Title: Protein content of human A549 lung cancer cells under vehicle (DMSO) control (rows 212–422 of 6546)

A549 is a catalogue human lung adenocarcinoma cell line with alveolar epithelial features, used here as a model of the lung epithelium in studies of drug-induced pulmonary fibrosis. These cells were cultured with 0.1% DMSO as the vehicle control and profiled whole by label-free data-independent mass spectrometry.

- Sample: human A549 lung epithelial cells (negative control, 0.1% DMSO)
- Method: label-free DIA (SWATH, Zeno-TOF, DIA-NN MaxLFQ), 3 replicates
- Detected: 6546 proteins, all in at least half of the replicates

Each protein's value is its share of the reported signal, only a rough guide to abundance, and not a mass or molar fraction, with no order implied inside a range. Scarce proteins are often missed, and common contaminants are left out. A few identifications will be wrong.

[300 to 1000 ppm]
Gene name	Accession	Name
AARS1	P49588	Alanine--tRNA ligase, cytoplasmic
ACTA1	P68133	Actin, alpha skeletal muscle
ACTN1	P12814	Alpha-actinin-1
ADH5	P11766	Alcohol dehydrogenase class-3
AHNAK2	Q8IVF2	Protein AHNAK2
AHSA1	O95433	Activator of 90 kDa heat shock protein ATPase homolog 1
ALDH3A1	P30838	Aldehyde dehydrogenase, dimeric NADP-preferring
ANP32A	P39687	Acidic leucine-rich nuclear phosphoprotein 32 family member A
ANP32B	Q92688	Acidic leucine-rich nuclear phosphoprotein 32 family member B
ANXA3	P12429	Annexin A3
APEX1	P27695	DNA repair nuclease/redox regulator APEX1
APMAP	Q9HDC9	Adipocyte plasma membrane-associated protein
APRT	P07741	Adenine phosphoribosyltransferase
ARHGDIA	P52565	Rho GDP-dissociation inhibitor 1
ARPC4	P59998	Actin-related protein 2/3 complex subunit 4
ASPH	Q12797	Aspartyl/asparaginyl beta-hydroxylase
ATIC	P31939	Bifunctional purine biosynthesis protein ATIC
ATP1A1	P05023	Sodium/potassium-transporting ATPase subunit alpha-1
ATP2A2	P16615	Sarcoplasmic/endoplasmic reticulum calcium ATPase 2
ATP5F1C	P36542	ATP synthase F(1) complex subunit gamma, mitochondrial
ATP5F1D	P30049	ATP synthase F(1) complex subunit delta, mitochondrial
ATP5PO	P48047	ATP synthase peripheral stalk subunit OSCP, mitochondrial
ATP6V1H	Q9UI12	V-type proton ATPase subunit H
BCAP31	P51572	B-cell receptor-associated protein 31
BCCIP	Q9P287	BRCA2 and CDKN1A-interacting protein
CAPN2	P17655	Calpain-2 catalytic subunit
CAPNS1	P04632	Calpain small subunit 1
CAPZA2	P47755	F-actin-capping protein subunit alpha-2
CAPZB	P47756	F-actin-capping protein subunit beta
CCT4	P50991	T-complex protein 1 subunit delta
CCT5	P48643	T-complex protein 1 subunit epsilon
CCT7	Q99832	T-complex protein 1 subunit eta
CDC42	P60953	Cell division control protein 42 homolog
CDK1	P06493	Cyclin-dependent kinase 1
CNTN1	Q12860	Contactin-1
COPA	P53621	Coatomer subunit alpha
COTL1	Q14019	Coactosin-like protein
COX4I1	P13073	Cytochrome c oxidase subunit 4 isoform 1, mitochondrial
CRYZ	Q08257	Quinone oxidoreductase
CSE1L	P55060	Exportin-2
CTTN	Q14247	Src substrate cortactin
CYB5B	O43169	Cytochrome b5 type B
CYC1	P08574	Cytochrome c1, heme protein, mitochondrial
DDOST	P39656	Dolichyl-diphosphooligosaccharide--protein glycosyltransferase 48 kDa subunit
DDT	P30046	D-dopachrome decarboxylase
DDX17	Q92841	Probable ATP-dependent RNA helicase DDX17
DDX5	P17844	Probable ATP-dependent RNA helicase DDX5
DHX9	Q08211	ATP-dependent RNA helicase A
DLST	P36957	Dihydrolipoyllysine-residue succinyltransferase component of 2-oxoglutarate dehydrogenase complex, mitochondrial
ECH1	Q13011	Delta(3,5)-Delta(2,4)-dienoyl-CoA isomerase, mitochondrial
ECHS1	P30084	Enoyl-CoA hydratase, mitochondrial
EIF2S1	P05198	Eukaryotic translation initiation factor 2 subunit 1
EIF2S2	P20042	Eukaryotic translation initiation factor 2 subunit 2
EIF2S3	P41091	Eukaryotic translation initiation factor 2 subunit 3
EIF4H	Q15056	Eukaryotic translation initiation factor 4H
EIF6	P56537	Eukaryotic translation initiation factor 6
ERP29	P30040	Endoplasmic reticulum resident protein 29
ETFA	P13804	Electron transfer flavoprotein subunit alpha, mitochondrial
ETFB	P38117	Electron transfer flavoprotein subunit beta
FBL	P22087	rRNA 2'-O-methyltransferase fibrillarin
FEN1	P39748	Flap endonuclease 1
FKBP4	Q02790	Peptidyl-prolyl cis-trans isomerase FKBP4
FLNB	O75369	Filamin-B
FSCN1	Q16658	Fascin
G3BP1	Q13283	Ras GTPase-activating protein-binding protein 1
GANAB	Q14697	Neutral alpha-glucosidase AB
GCLM	P48507	Glutamate--cysteine ligase regulatory subunit
GLRX3	O76003	Glutaredoxin-3
GNA13	Q14344	Guanine nucleotide-binding protein subunit alpha-13
GNB2	P62879	Guanine nucleotide-binding protein G(I)/G(S)/G(T) subunit beta-2
HACD3	Q9P035	Very-long-chain (3R)-3-hydroxyacyl-CoA dehydratase 3
HADHA	P40939	Trifunctional enzyme subunit alpha, mitochondrial
HELZ2	Q9BYK8	3'-5' exoribonuclease HELZ2
HINT1	P49773	Adenosine 5'-monophosphoramidase HINT1
HMOX1	P09601	Heme oxygenase 1
HNRNPA3	P51991	Heterogeneous nuclear ribonucleoprotein A3
HNRNPF	P52597	Heterogeneous nuclear ribonucleoprotein F
HNRNPL	P14866	Heterogeneous nuclear ribonucleoprotein L
HNRNPM	P52272	Heterogeneous nuclear ribonucleoprotein M
HNRNPUL1	Q9BUJ2	Heterogeneous nuclear ribonucleoprotein U-like protein 1
HPGD	P15428	15-hydroxyprostaglandin dehydrogenase [NAD(+)]
HSD17B10	Q99714	3-hydroxyacyl-CoA dehydrogenase type-2
HSPA4	P34932	Heat shock 70 kDa protein 4
IDH3G	P51553	Isocitrate dehydrogenase [NAD] subunit gamma, mitochondrial
IL18	Q14116	Interleukin-18
ILF2	Q12905	Interleukin enhancer-binding factor 2
ILF3	Q12906	Interleukin enhancer-binding factor 3
IMMT	Q16891	MICOS complex subunit MIC60
IMPDH2	P12268	Inosine-5'-monophosphate dehydrogenase 2
ITGB1	P05556	Integrin beta-1
KHDRBS1	Q07666	KH domain-containing, RNA-binding, signal transduction-associated protein 1
KPNB1	Q14974	Importin subunit beta-1
LAMP1	P11279	Lysosome-associated membrane glycoprotein 1
LMAN2	Q12907	Vesicular integral-membrane protein VIP36
LRPPRC	P42704	Leucine-rich PPR motif-containing protein, mitochondrial
LTA4H	P09960	Leukotriene A-4 hydrolase
LUZP1	Q86V48	Leucine zipper protein 1
MACROH2A1	O75367	Core histone macro-H2A.1
MAPRE1	Q15691	Microtubule-associated protein RP/EB family member 1
MPRIP	Q6WCQ1	Myosin phosphatase Rho-interacting protein
MRPL12	P52815	Large ribosomal subunit protein bL12m
MSN	P26038	Moesin
MTHFD1	P11586	C-1-tetrahydrofolate synthase, cytoplasmic
MVP	Q14764	Major vault protein
NAP1L1	P55209	Nucleosome assembly protein 1-like 1
NAXE	Q8NCW5	NAD(P)H-hydrate epimerase
NME1	P15531	Nucleoside diphosphate kinase A
NRDC	O43847	Nardilysin
NUTF2	P61970	Nuclear transport factor 2
OAT	P04181	Ornithine aminotransferase, mitochondrial
PABPC1	P11940	Polyadenylate-binding protein 1
PAFAH1B3	Q15102	Platelet-activating factor acetylhydrolase IB subunit alpha1
PAICS	P22234	Bifunctional phosphoribosylaminoimidazole carboxylase/phosphoribosylaminoimidazole succinocarboxamide synthetase
PFKP	Q01813	ATP-dependent 6-phosphofructokinase, platelet type
PGRMC1	O00264	Membrane-associated progesterone receptor component 1
PGRMC2	O15173	Membrane-associated progesterone receptor component 2
PHB2	Q99623	Prohibitin-2
PLBD2	Q8NHP8	Putative phospholipase B-like 2
PLP2	Q04941	Proteolipid protein 2
PLS3	P13797	Plastin-3
POLE3	Q9NRF9	DNA polymerase epsilon subunit 3
POR	P16435	NADPH--cytochrome P450 reductase
PPA1	Q15181	Inorganic pyrophosphatase
PPM1A	P35813	Protein phosphatase 1A
PRDX4	Q13162	Peroxiredoxin-4
PRKAA1	Q13131	5'-AMP-activated protein kinase catalytic subunit alpha-1
PRKCSH	P14314	Glucosidase 2 subunit beta
PRKDC	P78527	DNA-dependent protein kinase catalytic subunit
PRMT1	Q99873	Protein arginine N-methyltransferase 1
PRPS1	P60891	Ribose-phosphate pyrophosphokinase 1
PSAT1	Q9Y617	Phosphoserine aminotransferase
PSMA3	P25788	Proteasome subunit alpha type-3
PSMA4	P25789	Proteasome subunit alpha type-4
PSMA7	O14818	Proteasome subunit alpha type-7
PSMB6	P28072	Proteasome subunit beta type-6
PSMC1	P62191	26S proteasome regulatory subunit 4
PSMC3	P17980	26S proteasome regulatory subunit 6A
PSME3	P61289	Proteasome activator complex subunit 3
PTBP1	P26599	Polypyrimidine tract-binding protein 1
PTGES3	Q15185	Prostaglandin E synthase 3
PYGB	P11216	Glycogen phosphorylase, brain form
RAB15	P59190	Ras-related protein Rab-15
RAB1A	P62820	Ras-related protein Rab-1A
RAB5C	P51148	Ras-related protein Rab-5C
RAB7A	P51149	Ras-related protein Rab-7a
RAC1	P63000	Ras-related C3 botulinum toxin substrate 1
RAP1B	P61224	Ras-related protein Rap-1b
RARS1	P54136	Arginine--tRNA ligase, cytoplasmic
RBBP7	Q16576	Histone-binding protein RBBP7
RBMX	P38159	RNA-binding motif protein, X chromosome
REEP5	Q00765	Receptor expression-enhancing protein 5
RHOA	P61586	Transforming protein RhoA
RNH1	P13489	Ribonuclease inhibitor
RPL10	P27635	Large ribosomal subunit protein uL16
RPL18A	Q02543	Large ribosomal subunit protein eL20
RPL24	P83731	Large ribosomal subunit protein eL24
RPL27	P61353	Large ribosomal subunit protein eL27
RPL30	P62888	Large ribosomal subunit protein eL30
RPL5	P46777	Large ribosomal subunit protein uL18
RPLP1	P05386	Large ribosomal subunit protein P1
RPN1	P04843	Dolichyl-diphosphooligosaccharide--protein glycosyltransferase subunit 1
RPS12	P25398	Small ribosomal subunit protein eS12
RPS20	P60866	Small ribosomal subunit protein uS10
RPS23	P62266	Small ribosomal subunit protein uS12
RPS27L	Q71UM5	Ribosomal protein eS27-like
RPS6	P62753	Small ribosomal subunit protein eS6
RSL1D1	O76021	Ribosomal L1 domain-containing protein 1
RUVBL2	Q9Y230	RuvB-like 2
S100A4	P26447	Protein S100-A4
SAR1A	Q9NR31	Small COPII coat GTPase SAR1A
SCD	O00767	Stearoyl-CoA desaturase
SEPTIN2	Q15019	Septin-2
SFN	P31947	14-3-3 protein sigma
SHMT2	P34897	Serine hydroxymethyltransferase, mitochondrial
SLC25A4	P12235	ADP/ATP translocase 1
SLC25A6	P12236	ADP/ATP translocase 3
SND1	Q7KZF4	Staphylococcal nuclease domain-containing protein 1
SNRPB	P14678	Small nuclear ribonucleoprotein-associated proteins B and B'
SOD1	P00441	Superoxide dismutase [Cu-Zn]
SRP14	P37108	Signal recognition particle 14 kDa protein
SRSF2	Q01130	Serine/arginine-rich splicing factor 2
SRSF7	Q16629	Serine/arginine-rich splicing factor 7
SSB	P05455	Lupus La protein
SSR1	P43307	Translocon-associated protein subunit alpha
STIP1	P31948	Stress-induced-phosphoprotein 1
STOM	P27105	Stomatin
SYNCRIP	O60506	Heterogeneous nuclear ribonucleoprotein Q
TCP1	P17987	T-complex protein 1 subunit alpha
TJP1	Q07157	Tight junction protein 1
TLN1	Q9Y490	Talin-1
TMED10	P49755	Transmembrane emp24 domain-containing protein 10
TMPO	P42166	Lamina-associated polypeptide 2, isoform alpha
TPM1	P09493	Tropomyosin alpha-1 chain
TPM3	P06753	Tropomyosin alpha-3 chain
TUBB6	Q9BUF5	Tubulin beta-6 chain
TUFM	P49411	Elongation factor Tu, mitochondrial
TXNDC17	Q9BRA2	Thioredoxin domain-containing protein 17
TXNDC5	Q8NBS9	Thioredoxin domain-containing protein 5
U2AF2	P26368	Splicing factor U2AF 65 kDa subunit
UBE2D2	P62837	Ubiquitin-conjugating enzyme E2 D2
UBE2N	P61088	Ubiquitin-conjugating enzyme E2 N
UGP2	Q16851	UTP--glucose-1-phosphate uridylyltransferase
UQCRC1	P31930	Cytochrome b-c1 complex subunit 1, mitochondrial
VAT1	Q99536	Synaptic vesicle membrane protein VAT-1 homolog
VCL	P18206	Vinculin
VDAC3	Q9Y277	Non-selective voltage-gated ion channel VDAC3
VPS35	Q96QK1	Vacuolar protein sorting-associated protein 35
WDR1	O75083	WD repeat-containing protein 1
XPO1	O14980	Exportin-1
XRCC6	P12956	X-ray repair cross-complementing protein 6
YWHAH	Q04917	14-3-3 protein eta